Serum metabolites in breast cancer patients before aromatase inhibitor therapy (positive-mode LC-MS)

Women with breast cancer gave serum before beginning an aromatase inhibitor, which lowers estrogen by blocking its synthesis from androgens. These patients later remained on treatment without significant arthralgia, the joint pain that leads many patients to discontinue. Metabolites were profiled by untargeted reversed-phase LC-MS in positive ion mode.

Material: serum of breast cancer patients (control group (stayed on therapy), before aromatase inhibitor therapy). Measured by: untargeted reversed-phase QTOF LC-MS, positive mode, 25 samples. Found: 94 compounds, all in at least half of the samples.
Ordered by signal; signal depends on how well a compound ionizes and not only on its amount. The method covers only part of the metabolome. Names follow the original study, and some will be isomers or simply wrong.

metabolite,found in
Leucine,25/25
Isoleucine,25/25
Tryptophan,25/25
Tyrosine,25/25
LPC 16:0,25/25
Valine,25/25
5-Aminovaleric acid,25/25
Uric acid,25/25
Methionine,25/25
Betaine,25/25
1-Methylxanthine,25/25
Glucose,23/25
Fructose,23/25
Carnitine,20/25
Normetanephrine,25/25
myo-Inositol,23/25
Hypoxanthine,25/25
Lathosterol,25/25
Cholesterol,25/25
Caffeine,22/25
Proline,25/25
MG 18:1,25/25
SM 18:1;O2/24:0,20/25
5-Oxoproline,24/25
Kynurenine,25/25
Tricarballylic acid,22/25
Ascorbic acid,22/25
Phenylalanine,25/25
Cortisol,25/25
CAR 16:0,25/25
Theobromine,24/25
Purine,24/25
Oleic acid,24/25
PC 16:0_18:0,25/25
Theophylline,23/25
Hippuric acid,18/25
Paraxanthine,23/25
CAR 2:0,19/25
Arginine,19/25
Creatine,15/25
Glycerophosphocholine,22/25
Inosine,22/25
Indole-3-acetaldehyde,22/25
Uridine,25/25
Taurolithocholic acid,17/25
Biliverdin,24/25
N-Acetylserine,17/25
Leukotriene B4,23/25
Guanine,24/25
N-Acetylalanine,25/25
Lysine,25/25
Prostaglandin E2,24/25
Pipecolic acid,22/25
CAR 12:0,25/25
Serotonin,21/25
Cotinine,20/25
Pantothenic acid,24/25
Azelaic acid,21/25
Cortisone,22/25
Guanosine,18/25
4-Acetamidobutanoic acid,18/25
Glycochenodeoxycholic acid,18/25
alpha-Tocopherol,25/25
LPC 20:0,17/25
Methyl indole-3-acetate,25/25
Indole-3-acetic acid,25/25
Nicotinamide,23/25
MG 14:0,18/25
cis-Vaccenic acid,24/25
N2-Acetyllysine,20/25
Glycocholic acid,18/25
Histidine,22/25
1-Methyladenosine,25/25
Cellobiose,25/25
Lactose,25/25
Melibiose,25/25
Palatinose,25/25
Maltose,25/25
Sucrose,25/25
Ornithine,25/25
3-Methoxytyrosine,15/25
3-Hydroxybenzaldehyde,18/25
1-Methylhistidine,17/25
Elaidic acid,14/25
Suberic acid,20/25
Citric acid,15/25
3-Methylglutaric acid,15/25
2-Methylglutaric acid,15/25
5'-Methylthioadenosine,25/25
Monomethyl glutaric acid,15/25
Adipic acid,15/25
Kynurenic acid,18/25
Glutamic acid,15/25
Thyroxine,16/25

Amino acids such as leucine, isoleucine, tryptophan and tyrosine rank highest, alongside lysophosphatidylcholine 16:0 and uric acid. Isomers that co-elute, such as the listed disaccharides, share one signal and cannot be told apart. Caffeine, theobromine and the nicotine metabolite cotinine reflect diet and smoking exposure and are expected to vary between people.